== Uncharacterized protein (PLP1), Cavia porcellus [A0A286XDE8] ==

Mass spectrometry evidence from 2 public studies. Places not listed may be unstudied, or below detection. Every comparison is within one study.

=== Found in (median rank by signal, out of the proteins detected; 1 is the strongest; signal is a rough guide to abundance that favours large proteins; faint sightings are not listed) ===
* cochlea — rank 76 of 1300 (1 study)
* sclera — rank 510 of 6100 (1 study)
* retina — rank 1700 of 6600 (1 study)
* choroid — rank 3300 of 6700 (1 study)